## Chlorocebus sabaeus HPS5, Hermansky-Pudlak syndrome 5 protein homolog

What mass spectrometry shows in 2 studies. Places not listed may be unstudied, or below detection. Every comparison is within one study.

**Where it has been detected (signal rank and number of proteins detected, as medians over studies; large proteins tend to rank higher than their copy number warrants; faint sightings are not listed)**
- Vero E6 cells | #2400 of 4000 (1 study)
- Vero E6 cells (Chlorocebus sabaeus with Severe acute respiratory syndrome coronavirus 2) | #2700 of 4300 (1 study)
- COS-7 cells | #4600 of 7900 (1 study)